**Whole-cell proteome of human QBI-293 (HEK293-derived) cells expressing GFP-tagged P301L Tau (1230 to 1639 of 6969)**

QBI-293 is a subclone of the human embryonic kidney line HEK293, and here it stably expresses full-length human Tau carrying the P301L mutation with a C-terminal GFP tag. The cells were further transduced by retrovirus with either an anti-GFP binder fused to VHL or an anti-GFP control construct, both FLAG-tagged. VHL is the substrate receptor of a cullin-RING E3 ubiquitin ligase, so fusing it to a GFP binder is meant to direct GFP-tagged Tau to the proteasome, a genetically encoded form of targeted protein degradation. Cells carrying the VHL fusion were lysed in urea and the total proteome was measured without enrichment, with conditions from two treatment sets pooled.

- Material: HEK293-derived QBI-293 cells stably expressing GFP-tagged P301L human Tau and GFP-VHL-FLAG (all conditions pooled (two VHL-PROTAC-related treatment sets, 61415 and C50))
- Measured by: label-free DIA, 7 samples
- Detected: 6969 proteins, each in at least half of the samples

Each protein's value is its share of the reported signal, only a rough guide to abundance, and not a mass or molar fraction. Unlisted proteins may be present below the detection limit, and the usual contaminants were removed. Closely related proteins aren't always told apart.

| gene | share (ppm) |
| --- | --- |
| MTPAP | 110 |
| CIAO1 | 110 |
| PAIP2 | 110 |
| FLNC | 110 |
| USP9X | 110 |
| CKMT1A | 110 |
| GPSM1 | 110 |
| SH3GLB2 | 110 |
| SCARB2 | 110 |
| TRIP13 | 110 |
| FKBP3 | 110 |
| PPP5C | 110 |
| APEH | 110 |
| TOMM34 | 110 |
| GNAS | 110 |
| TFAM | 110 |
| ARL8B | 110 |
| CARM1 | 110 |
| SNX12 | 110 |
| STEEP1 | 110 |
| CENPV | 110 |
| AKR7A2 | 110 |
| DPY30 | 110 |
| ATP5PF | 110 |
| MOGS | 110 |
| IARS2 | 110 |
| DTYMK | 110 |
| PABPC4 | 110 |
| MANF | 110 |
| NTPCR | 110 |
| RRP1 | 110 |
| TSC2 | 110 |
| CRNKL1 | 110 |
| PRRC2A | 110 |
| GLOD4 | 110 |
| PPIL1 | 110 |
| TRIP6 | 110 |
| HP1BP3 | 110 |
| INPP5F | 110 |
| GCLM | 110 |
| TMED9 | 110 |
| SPTLC1 | 110 |
| CERS2 | 110 |
| DIS3 | 110 |
| EXOSC2 | 110 |
| BYSL | 110 |
| CLPP | 110 |
| UBQLN2 | 110 |
| AP3S1 | 110 |
| MTAP | 110 |
| DNM2 | 110 |
| CPSF6 | 110 |
| DPYSL5 | 110 |
| PRPF31 | 100 |
| GTPBP4 | 100 |
| TACO1 | 100 |
| EFHD2 | 100 |
| USO1 | 100 |
| SLFN11 | 100 |
| MOB1B/MOB1A | 100 |
| GNPDA1 | 100 |
| LGALS3BP | 100 |
| RPAP3 | 100 |
| POLDIP2 | 100 |
| SH3GLB1 | 100 |
| TNRC6B | 100 |
| USP9Y/USP9X | 100 |
| TAF15 | 100 |
| GALNT2 | 100 |
| GLB1L2 | 100 |
| CBX1 | 100 |
| TMEM263 | 100 |
| POLE3 | 100 |
| FIP1L1 | 100 |
| F11R | 100 |
| LIMA1 | 100 |
| NANS | 100 |
| NCLN | 100 |
| POLR2L | 100 |
| CAT | 100 |
| SRSF4 | 100 |
| NUP133 | 100 |
| NAA50 | 100 |
| DPYSL3 | 100 |
| CORO1B | 100 |
| CTNND1 | 100 |
| DDX39A | 100 |
| CPD | 100 |
| TES | 100 |
| GLRX | 100 |
| PSME2 | 100 |
| DR1 | 100 |
| EIF1 | 100 |
| ABI1 | 100 |
| RSU1 | 100 |
| APIP | 100 |
| FHL2 | 100 |
| TIMM8A | 100 |
| SKIC8 | 100 |
| ERO1A | 100 |
| MPI | 100 |
| UNC45A | 100 |
| NUP93 | 100 |
| COTL1 | 100 |
| SEC31A | 100 |
| AP2B1 | 100 |
| IGF2BP3 | 100 |
| RPA2 | 100 |
| POLR2K | 100 |
| CSK | 100 |
| RFC5 | 100 |
| RDX | 100 |
| DBNL | 100 |
| FXR1 | 100 |
| NUP98 | 100 |
| NMT2/NMT1 | 100 |
| GYS1 | 100 |
| DIAPH1 | 100 |
| DRAP1 | 100 |
| SNX5 | 100 |
| SNRPB2 | 100 |
| RAB5A | 99 |
| POLA2 | 99 |
| NCEH1 | 99 |
| PSAP | 99 |
| RPRD1B | 99 |
| CRYZ | 99 |
| MTCH1 | 99 |
| CTTNBP2NL | 99 |
| ATXN2L | 99 |
| RNF126 | 99 |
| CKM | 99 |
| LARP1 | 99 |
| BCCIP | 99 |
| NME4 | 99 |
| NUP155 | 99 |
| SH3BGRL3 | 99 |
| PSPH | 99 |
| DCXR | 99 |
| RPF2 | 99 |
| CFAP20 | 99 |
| PDE12 | 99 |
| WDR5 | 99 |
| SSR3 | 99 |
| CPSF3 | 99 |
| RFC2 | 98 |
| KTN1 | 98 |
| CTNNA1 | 98 |
| NOMO3 | 98 |
| SMARCA4 | 98 |
| IMP3 | 98 |
| TIMM44 | 98 |
| CASP6 | 98 |
| IMPA1 | 98 |
| RAVER1 | 98 |
| PTK7 | 98 |
| FAM136A | 98 |
| PRPSAP2 | 98 |
| ACO2 | 97 |
| UBA5 | 97 |
| UQCRQ | 97 |
| POLR2B | 97 |
| GGH | 97 |
| PKN1 | 97 |
| IPO13 | 97 |
| DDX50 | 97 |
| QTRT2 | 97 |
| CSNK2A2 | 97 |
| DLGAP5 | 97 |
| PWP1 | 97 |
| SOD2 | 97 |
| TBC1D15 | 97 |
| MTDH | 96 |
| GUK1 | 96 |
| PAPSS1 | 96 |
| CALD1 | 96 |
| NUDCD2 | 96 |
| DHRS4 | 96 |
| RAD50 | 96 |
| DLAT | 96 |
| MYO1B | 96 |
| EMC1 | 96 |
| POGLUT3 | 96 |
| TRA2B | 96 |
| OXCT1 | 96 |
| PUS1 | 95 |
| JMJD6 | 95 |
| NDUFB9 | 95 |
| RRBP1 | 95 |
| MAK16 | 95 |
| ANXA3 | 95 |
| RPP25L | 95 |
| SF3A2 | 95 |
| DLST | 95 |
| UQCRB | 95 |
| VAPA | 95 |
| FARSA | 95 |
| PEPD | 95 |
| GNL1 | 95 |
| DUSP3 | 94 |
| POLDIP3 | 94 |
| ATOX1 | 94 |
| UBXN7 | 94 |
| GCSH | 94 |
| ERP44 | 94 |
| LIN7C | 94 |
| ALDH2 | 94 |
| NOC4L | 94 |
| SPCS3 | 94 |
| RPIA | 94 |
| FDPS | 94 |
| NUP214 | 94 |
| LLGL1 | 94 |
| CUL2 | 94 |
| TPR | 94 |
| COPS5 | 94 |
| FKBP2 | 94 |
| CTNNBL1 | 93 |
| PPM1F | 93 |
| WBP11 | 93 |
| GMDS | 93 |
| TIMM13 | 93 |
| LRRC40 | 93 |
| NPTN | 93 |
| EMC7 | 93 |
| ALDH5A1 | 93 |
| DDX27 | 92 |
| GINS3 | 92 |
| DAP3 | 92 |
| EPB41L3 | 92 |
| PLCG1 | 92 |
| AP3D1 | 92 |
| SLC25A11 | 92 |
| ABHD10 | 92 |
| TSFM | 92 |
| EIF2B5 | 92 |
| CBX5 | 92 |
| SMARCC2 | 92 |
| CHCHD3 | 92 |
| PLOD1 | 92 |
| SARS1 | 92 |
| VPS29 | 92 |
| PAXX | 92 |
| MPST | 92 |
| CA2 | 92 |
| GFPT1 | 92 |
| SLC2A1 | 91 |
| XRCC1 | 91 |
| MAP1B | 91 |
| USP10 | 91 |
| FADS1 | 91 |
| CHERP | 91 |
| MAPK3 | 91 |
| TPRKB | 91 |
| ARMC6 | 91 |
| PRKCI | 90 |
| TOM1L2 | 90 |
| ZNF644 | 90 |
| PRRC2C | 90 |
| POLR1D | 90 |
| TCERG1 | 90 |
| OPA1 | 90 |
| ACAA2 | 90 |
| FKBP1A | 90 |
| CHAF1B | 90 |
| ZNF428 | 90 |
| CHAMP1 | 90 |
| UBQLN1 | 90 |
| RAE1 | 90 |
| HEATR1 | 90 |
| MRPL41 | 90 |
| WASF2 | 90 |
| LLPH | 89 |
| NAA20 | 89 |
| WDR70 | 89 |
| SART3 | 89 |
| MAGT1 | 89 |
| AATF | 89 |
| POLR2H | 89 |
| SSBP1 | 89 |
| LAMTOR1 | 89 |
| ARL3 | 89 |
| CMBL | 89 |
| CPOX | 89 |
| SUCLA2 | 89 |
| MSH3 | 89 |
| YME1L1 | 88 |
| COX7A2 | 88 |
| AKR1A1 | 88 |
| NDUFC2 | 88 |
| DRG2 | 88 |
| EIF2B3 | 88 |
| IMP4 | 88 |
| RANBP2 | 88 |
| RPL7L1 | 88 |
| IDH3G | 88 |
| IDH3B | 88 |
| SCAMP4 | 88 |
| C19orf53 | 88 |
| CTBP2 | 88 |
| MRPL39 | 88 |
| NUP205 | 88 |
| CD9 | 88 |
| ARHGEF7 | 88 |
| PGRMC1 | 88 |
| HTATSF1 | 87 |
| PELP1 | 87 |
| NCAPG | 87 |
| SCAMP2 | 87 |
| TBL3 | 87 |
| RNF2 | 87 |
| SHMT1 | 87 |
| SUGT1 | 87 |
| TM9SF2 | 87 |
| COMMD9 | 87 |
| UBE2O | 87 |
| HDHD5 | 87 |
| UBR4 | 87 |
| YARS2 | 87 |
| DSG2 | 87 |
| PPP1R12A | 87 |
| CMTR1 | 87 |
| PPIL3 | 87 |
| PON2 | 86 |
| SCRN1 | 86 |
| BMS1 | 86 |
| NOC2L | 86 |
| ZNF622 | 86 |
| HNRNPH2 | 86 |
| PRPF6 | 86 |
| BDH2 | 86 |
| CGGBP1 | 86 |
| ALDH1B1 | 86 |
| SMARCC1 | 86 |
| MRGPRG | 86 |
| GPAT3 | 85 |
| CSTF3 | 85 |
| SAMHD1 | 85 |
| KYAT3 | 85 |
| MRPL19 | 85 |
| SMU1 | 85 |
| MDC1 | 85 |
| USP39 | 85 |
| UBXN4 | 85 |
| FADD | 85 |
| PLPBP | 85 |
| HEXB | 85 |
| LSM14A | 85 |
| NUP107 | 85 |
| HAGH | 85 |
| UFL1 | 85 |
| ELAC2 | 85 |
| MCCC2 | 85 |
| SUPT5H | 84 |
| STAMBP | 84 |
| FDFT1 | 84 |
| ZFPL1 | 84 |
| EIF4G3 | 84 |
| NOL6 | 84 |
| CCDC6 | 84 |
| ATP6V0A1 | 84 |
| NOL9 | 84 |
| AMPD2 | 84 |
| NOB1 | 84 |
| EWSR1 | 84 |
| MRPS26 | 84 |
| EDC4 | 84 |
| JUP | 84 |
| OCLN | 84 |
| CHMP1A | 84 |
| BCAT1 | 84 |
| TXNRD1 | 84 |
| PALLD | 84 |
| NDUFB1 | 84 |
| SCYL1 | 84 |
| SLC25A6 | 83 |
| RHOG | 83 |
| NCBP1 | 83 |
| KLC2 | 83 |
| NHERF1 | 83 |
| NPLOC4 | 83 |
| COPS2 | 83 |
| TMSB10 | 82 |
| XPO7 | 82 |
| LIG3 | 82 |
| EIF2AK2 | 82 |
| TUBGCP2 | 82 |
| SMARCA2/SMARCA4 | 82 |
| WDR3 | 82 |
| QSOX2 | 82 |
| CHEK2 | 82 |
| PAK4 | 82 |
| BLVRB | 82 |
| CCNB1 | 82 |
| OSBPL1A | 82 |
| MRPL28 | 81 |
| DDI2 | 81 |
| PTPA | 81 |
| MRPL53 | 81 |
| LSM12 | 81 |
| STOM | 81 |
| ADD3 | 81 |
| BPNT1 | 81 |
| NAE1 | 81 |
| PYGB | 81 |
| GBE1 | 81 |
| SMARCD2 | 81 |
| CSTF2T | 81 |
| DNTTIP2 | 81 |
| NFYC | 81 |